# Complement C1r subcomponent (C1r) in Cricetulus griseus

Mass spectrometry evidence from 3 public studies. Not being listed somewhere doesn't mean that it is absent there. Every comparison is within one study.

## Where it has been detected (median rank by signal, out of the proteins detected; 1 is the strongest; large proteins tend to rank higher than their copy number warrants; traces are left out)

• CHO-K1GS cells	#2700 of 4700 (1 study)

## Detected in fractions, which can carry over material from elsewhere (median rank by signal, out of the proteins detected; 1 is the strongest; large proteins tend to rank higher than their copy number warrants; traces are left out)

• CHO-K1 cells, culture medium	#9 of 100 (1 study)
• CHO-K1 cells, extracellular vesicles	#29 of 280 (1 study)
• CHO cells, culture medium	#130 of 1400 (1 study)

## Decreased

• non-antibody-producing CHO-K1GS cells grown in shake-flask culture | stationary phase (168 h) vs exponential growth phase (96 h) | quantified only in Exponential (n=4)

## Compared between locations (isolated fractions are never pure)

• Cricetulus griseus CHO-K1 cells | small extracellular vesicles vs microvesicles, logarithmic phase | quantified only in EV log phase (n=2)
• Cricetulus griseus CHO-K1 cells | small extracellular vesicles vs microvesicles, late death phase | quantified only in EV late death (n=2)